Mus musculus Fbxl19 (F-box/LRR-repeat protein 19)

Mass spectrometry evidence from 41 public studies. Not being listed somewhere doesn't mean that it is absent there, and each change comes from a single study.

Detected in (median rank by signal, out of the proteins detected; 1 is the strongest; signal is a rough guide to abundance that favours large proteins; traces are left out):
- testis [#2000 of 8400 (3 studies, 1200 to 2000)]
- somites [#3000 of 7500 (1 study)]
- anterior presomitic mesoderm [#3100 of 7500 (1 study)]
- spermatogonia [#2800 of 5900 (2 studies, 2100 to 3500)]
- embryonic stem cells [#2800 of 5600 (15 studies, middle half 2700 to 3700)]
- pluripotent stem cells [#3200 of 7000 (1 study)]
- posterior presomitic mesoderm [#3500 of 7400 (1 study)]
- embryo [#3100 of 5400 (2 studies, 2800 to 3400)]
- cortical neurons [#3500 of 6900 (1 study)]
- head [#3600 of 5800 (1 study)]
- gastruloids [#3400 of 5000 (1 study)]
- primary neurons [#4700 of 9200 (1 study)]
- CGR8 cells [#3800 of 6000 (1 study)]
- lung adenocarcinoma cells [#3800 of 5500 (1 study)]
- NIH-3T3 cells [#4400 of 6800 (1 study)]
- embryo head [#4600 of 7400 (1 study)]
- B16-F10 cells [#5100 of 7400 (1 study)]
- blood progenitor cells [#5700 of 8300 (1 study)]

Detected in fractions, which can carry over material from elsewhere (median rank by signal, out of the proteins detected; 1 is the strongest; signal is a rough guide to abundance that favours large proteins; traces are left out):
- embryonic stem cells, chromatin [#1600 of 7900 (1 study)]

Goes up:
- FOXO inhibitor vs none, both with L-carnitine under mTOR inhibitor for 5 days, in single pre-implantation mouse embryos: 1.9× (n=5)
- FOXK1 overexpression vs empty vector, both activated with CD3/CD28 for 48 h, in primary CD4+ T cells from mice transduced with a Foxk1 vector vs primary CD4+ T cells from mice transduced with an empty vector: 1.9× (n=4)
- 48 h of epiblast-like cell induction vs untreated, in mouse embryonic stem cells (E14TG2a) differentiated towards epiblast-like cells: 1.9× (n=4)
- 72 h of epiblast-like cell induction vs untreated, in mouse embryonic stem cells (E14TG2a) differentiated towards epiblast-like cells: 1.6× (n=4)
- serum/LIF steady state vs 2iL ground state, in mouse E14Tg2a embryonic stem cells: 2.3× (n=3)
- epiblast-like stem cells (72 h) vs 2iL ground state, in mouse E14Tg2a embryonic stem cells: 1.6× (n=3)
- 2iL to serum/LIF for 3 days vs 2iL, in mouse E14Tg2a embryonic stem cells: 1.7× (n=3)
- 2iL to serum/LIF for 7 days vs 2iL, in mouse E14Tg2a embryonic stem cells: 1.8× (n=3)
- postnatal day 5 vs day 2, in oocytes isolated from mouse ovaries: 2× (n=6)

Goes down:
- L-carnitine vs none, both under mTOR inhibitor for 5 days, in single pre-implantation mouse embryos: 2× (n=4)
- 2i + LIF medium vs serum + LIF medium, in chromatin purified by SPACE from 46C mouse embryonic stem cells: 1.6× (n=2)
- 6-AN/Cys@ZIF-8 (24 h) vs untreated, in mouse Hepa1-6 hepatoma cells: 1.8× (n=4)
- 4F mini-oocytes (day 21) vs in vivo fully grown oocytes, in oocyte-like cells (mini-oocytes) induced in culture from mouse embryonic stem cells vs fully grown oocytes collected from ovaries of mice: 1.6× (n=3)
- early pachytene vs zygotene spermatocytes, in sorted male germ cells from mouse testis: 1.8× (n=3)

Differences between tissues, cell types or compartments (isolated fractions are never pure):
- nucleus vs whole cell input, in mouse neural stem cells: 1.5× lower (n=4)
- nucleus vs cytosol, in mouse neural stem cells: 1.7× lower (n=4)

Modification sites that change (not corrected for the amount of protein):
- S235 phosphorylation (Q6PB97): HBSS starvation (1 h) vs fed DMEM, in ULK1-re-expressing cells, in ULK1/ULK2 double knockout mouse embryonic fibroblasts: 1.6× higher (n=5)
- S235 phosphorylation (Q6PB97): Fgfr2 lacking exon 18 overexpression vs GFP, in mouse NMuMG mammary epithelial cells stably expressing the indicated construct: quantified only in Fgfr2-dE18 (n=4)